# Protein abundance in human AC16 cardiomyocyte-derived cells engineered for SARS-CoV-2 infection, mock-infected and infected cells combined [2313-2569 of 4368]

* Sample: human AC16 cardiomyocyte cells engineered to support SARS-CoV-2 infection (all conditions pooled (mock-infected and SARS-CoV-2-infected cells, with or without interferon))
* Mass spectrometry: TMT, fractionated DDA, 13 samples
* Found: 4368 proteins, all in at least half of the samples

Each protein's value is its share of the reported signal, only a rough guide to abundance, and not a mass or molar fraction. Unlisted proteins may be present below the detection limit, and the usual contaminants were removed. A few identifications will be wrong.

rank	gene	matched_species	amount (ppm)
2313	TIA1	Homo sapiens	64
2314	AXL	Homo sapiens	64
2315	TBC1D15	Homo sapiens	64
2316	NOL11	Homo sapiens	64
2317	JMJD6	Homo sapiens	64
2318	NCLN	Homo sapiens	64
2319	REXO4	Homo sapiens	64
2320	GABPA	Homo sapiens	64
2321	EMG1	Homo sapiens	63
2322	POLR2J/POLR2J3/POLR2J2	Homo sapiens	63
2323	MRPL28	Homo sapiens	63
2324	CUL4A	Homo sapiens	63
2325	BUB1B	Homo sapiens	63
2326	ZNF638	Homo sapiens	63
2327	MRPL43	Homo sapiens	63
2328	ZC3HC1	Homo sapiens	63
2329	ADI1	Homo sapiens	63
2330	ABHD14B	Homo sapiens	63
2331	UPF3B	Homo sapiens	63
2332	C1orf52	Homo sapiens	63
2333	CETN2	Homo sapiens	63
2334	POLDIP2	Homo sapiens	63
2335	CYB5B	Homo sapiens	63
2336	CTIF	Homo sapiens	63
2337	UQCC2	Homo sapiens	63
2338	SREK1	Homo sapiens	63
2339	MRPL13	Homo sapiens	62
2340	CTR9	Homo sapiens	62
2341	SMARCB1	Homo sapiens	62
2342	ATF7/ATF2	Homo sapiens	62
2343	PPM1A	Homo sapiens	62
2344	PARD3	Homo sapiens	62
2345	MAPK14	Homo sapiens	62
2346	RP2	Homo sapiens	62
2347	ARPIN	Homo sapiens	62
2348	TACO1	Homo sapiens	62
2349	LSM12	Homo sapiens	62
2350	TBC1D13	Homo sapiens	62
2351	HELLS	Homo sapiens	62
2352	PAK1IP1	Homo sapiens	62
2353	UQCRQ	Homo sapiens	62
2354	PCLAF	Homo sapiens	62
2355	RMDN3	Homo sapiens	62
2356	ZNF512	Homo sapiens	62
2357	EXOSC6	Homo sapiens	62
2358	LBR	Homo sapiens	62
2359	ASCC3	Homo sapiens	61
2360	SRGAP2	Homo sapiens	61
2361	REEP5	Homo sapiens	61
2362	UBA3	Homo sapiens	61
2363	RRP7A	Homo sapiens	61
2364	SCCPDH	Homo sapiens	61
2365	NEMF	Homo sapiens	61
2366	GTF2E2	Homo sapiens	61
2367	RBM27	Homo sapiens	61
2368	FYTTD1	Homo sapiens	61
2369	C11orf54	Homo sapiens	61
2370	MRPL46	Homo sapiens	61
2371	CCDC9	Homo sapiens	61
2372	APIP	Homo sapiens	61
2373	DCAF7	Homo sapiens	60
2374	KTI12	Homo sapiens	60
2375	CNOT2	Homo sapiens	60
2376	ZC2HC1A	Homo sapiens	60
2377	UFM1	Homo sapiens	60
2378	EP300	Homo sapiens	60
2379	NELFB	Homo sapiens	60
2380	MED15	Homo sapiens	60
2381	7a	Severe acute respiratory syndrome coronavirus 2	60
2382	CASP7	Homo sapiens	60
2383	UTP18	Homo sapiens	60
2384	PMPCB	Homo sapiens	60
2385	AP2A2	Homo sapiens	60
2386	THBS1	Homo sapiens	60
2387	CFAP20	Homo sapiens	60
2388	ETHE1	Homo sapiens	60
2389	DYNLT1	Homo sapiens	60
2390	COPZ1	Homo sapiens	60
2391	MEAK7	Homo sapiens	60
2392	CDC42EP1	Homo sapiens	60
2393	NUFIP2	Homo sapiens	60
2394	ECI1	Homo sapiens	60
2395	DSN1	Homo sapiens	59
2396	MRPS25	Homo sapiens	59
2397	CCDC6	Homo sapiens	59
2398	GRN	Homo sapiens	59
2399	MBD2	Homo sapiens	59
2400	DAP3	Homo sapiens	59
2401	SPIN1	Homo sapiens	59
2402	PRTFDC1	Homo sapiens	59
2403	DOHH	Homo sapiens	59
2404	CMAS	Homo sapiens	59
2405	PRKAB1	Homo sapiens	59
2406	SMAD3/SMAD2/SMAD9	Homo sapiens	59
2407	CKAP2L	Homo sapiens	59
2408	YTHDF2	Homo sapiens	59
2409	KIF1C	Homo sapiens	59
2410	DNPEP	Homo sapiens	59
2411	MAFF	Homo sapiens	59
2412	TAF6	Homo sapiens	59
2413	RBM15	Homo sapiens	59
2414	PPP4R1	Homo sapiens	59
2415	FECH	Homo sapiens	58
2416	LSM3	Homo sapiens	58
2417	KIF3B	Homo sapiens	58
2418	ATP2B4	Homo sapiens	58
2419	RIPOR1	Homo sapiens	58
2420	LAMTOR1	Homo sapiens	58
2421	ALDH6A1	Homo sapiens	58
2422	POGZ	Homo sapiens	58
2423	NDUFS5	Homo sapiens	58
2424	TOR1A	Homo sapiens	58
2425	BRK1	Homo sapiens	58
2426	AKT1	Homo sapiens	58
2427	ACBD5	Homo sapiens	58
2428	CEBPB	Homo sapiens	58
2429	APRT	Homo sapiens	58
2430	PHAX	Homo sapiens	58
2431	SPC24	Homo sapiens	58
2432	GTF3C1	Homo sapiens	58
2433	RBFOX1/RBFOX2	Homo sapiens	58
2434	ARHGAP1	Homo sapiens	58
2435	NFU1	Homo sapiens	58
2436	DCP1A	Homo sapiens	57
2437	MYL6B	Homo sapiens	57
2438	SYNJ1	Homo sapiens	57
2439	NDUFB9	Homo sapiens	57
2440	SCO2	Homo sapiens	57
2441	USP15	Homo sapiens	57
2442	POM121C/POMZP3	Homo sapiens	57
2443	PLK1	Homo sapiens	57
2444	FARSA	Homo sapiens	57
2445	PIGK	Homo sapiens	57
2446	ITSN1	Homo sapiens	57
2447	IGBP1	Homo sapiens	57
2448	GULP1	Homo sapiens	57
2449	RAMAC/RAMACL	Homo sapiens	57
2450	DCTPP1	Homo sapiens	57
2451	EXOSC1	Homo sapiens	57
2452	PARVA	Homo sapiens	57
2453	PNPT1	Homo sapiens	57
2454	GAMT	Homo sapiens	57
2455	PXDN	Homo sapiens	57
2456	PAPOLA	Homo sapiens	56
2457	MRPS31	Homo sapiens	56
2458	RBBP9	Homo sapiens	56
2459	POLD3	Homo sapiens	56
2460	STAU2	Homo sapiens	56
2461	PREP	Homo sapiens	56
2462	NSMCE2	Homo sapiens	56
2463	CISD2	Homo sapiens	56
2464	EXOSC3	Homo sapiens	56
2465	DNAJC13	Homo sapiens	56
2466	ASDURF	Homo sapiens	56
2467	CHMP4A	Homo sapiens	56
2468	DIDO1	Homo sapiens	56
2469	DHX36	Homo sapiens	56
2470	OXSR1	Homo sapiens	56
2471	LEMD3	Homo sapiens	56
2472	ARF4	Homo sapiens	56
2473	RSU1	Homo sapiens	56
2474	CDK13	Homo sapiens	56
2475	SLC30A1	Homo sapiens	56
2476	TRIP11	Homo sapiens	55
2477	TLE1/TLE4/TLE3	Homo sapiens	55
2478	GOLPH3	Homo sapiens	55
2479	NDUFS7	Homo sapiens	55
2480	COL3A1	Homo sapiens	55
2481	OGFR	Homo sapiens	55
2482	KIF22	Homo sapiens	55
2483	EIF1AD	Homo sapiens	55
2484	MRPS18A	Homo sapiens	55
2485	AKT1S1	Homo sapiens	55
2486	MRPS34	Homo sapiens	55
2487	SRA1	Homo sapiens	55
2488	CMC1	Homo sapiens	55
2489	PHC2	Homo sapiens	55
2490	TLK2	Homo sapiens	55
2491	PWP2	Homo sapiens	55
2492	MT-CO2	Homo sapiens	55
2493	NCBP3	Homo sapiens	55
2494	ISOC1	Homo sapiens	55
2495	STK38	Homo sapiens	55
2496	SRFBP1	Homo sapiens	55
2497	SF3B4	Homo sapiens	55
2498	BCAT2	Homo sapiens	55
2499	SDCBP	Homo sapiens	55
2500	XRCC4	Homo sapiens	54
2501	MT-ATP8	Homo sapiens	54
2502	TSC22D2/TSC22D1	Homo sapiens	54
2503	TBC1D10B	Homo sapiens	54
2504	ARMCX3	Homo sapiens	54
2505	RDH11	Homo sapiens	54
2506	SAP30BP	Homo sapiens	54
2507	PPP1R14B	Homo sapiens	54
2508	MRPL3	Homo sapiens	54
2509	CTTNBP2NL	Homo sapiens	54
2510	UBR7	Homo sapiens	54
2511	ZC3H7B	Homo sapiens	54
2512	CCDC88A	Homo sapiens	54
2513	DR1	Homo sapiens	54
2514	CBL	Homo sapiens	54
2515	HSD17B12	Homo sapiens	53
2516	HSBP1	Homo sapiens	53
2517	LTV1	Homo sapiens	53
2518	MFGE8	Homo sapiens	53
2519	FBLIM1	Homo sapiens	53
2520	PHF23	Homo sapiens	53
2521	VCPIP1	Homo sapiens	53
2522	SEC14L2	Homo sapiens	53
2523	CDK4	Homo sapiens	53
2524	NDUFA6	Homo sapiens	53
2525	WDR76	Homo sapiens	53
2526	ZNF787	Homo sapiens	53
2527	RUFY1	Homo sapiens	53
2528	STIM1	Homo sapiens	53
2529	TBL3	Homo sapiens	53
2530	ZNF22	Homo sapiens	52
2531	ERLIN2	Homo sapiens	52
2532	CCS	Homo sapiens	52
2533	NDUFS4	Homo sapiens	52
2534	RFTN1	Homo sapiens	52
2535	DDI2	Homo sapiens	52
2536	GYS1	Homo sapiens	52
2537	CHMP7	Homo sapiens	52
2538	TMF1	Homo sapiens	52
2539	IDI1	Homo sapiens	52
2540	MAVS	Homo sapiens	52
2541	IDH3B	Homo sapiens	52
2542	CLEC3B	Homo sapiens	52
2543	CNPY3	Homo sapiens	52
2544	BRF1	Homo sapiens	51
2545	DLGAP5	Homo sapiens	51
2546	NEK9	Homo sapiens	51
2547	RPP30	Homo sapiens	51
2548	DUSP3	Homo sapiens	51
2549	WDR82	Homo sapiens	51
2550	GPX1	Homo sapiens	51
2551	PCK2	Homo sapiens	51
2552	HOMER3	Homo sapiens	51
2553	DPF3/DPF1	Homo sapiens	51
2554	GSTT2B/GSTT2	Homo sapiens	50
2555	NUDCD3	Homo sapiens	50
2556	EXOC3	Homo sapiens	50
2557	DNAJC17	Homo sapiens	50
2558	THOC1	Homo sapiens	50
2559	TERF2IP	Homo sapiens	50
2560	WDR74	Homo sapiens	50
2561	RRP8	Homo sapiens	50
2562	DHCR24	Homo sapiens	50
2563	HDGFL3	Homo sapiens	50
2564	UBA5	Homo sapiens	50
2565	TCEAL3/TCEAL5/TCEAL6	Homo sapiens	50
2566	CHP1	Homo sapiens	50
2567	FOXK1	Homo sapiens	50
2568	QRICH1	Homo sapiens	50
2569	QDPR	Homo sapiens	50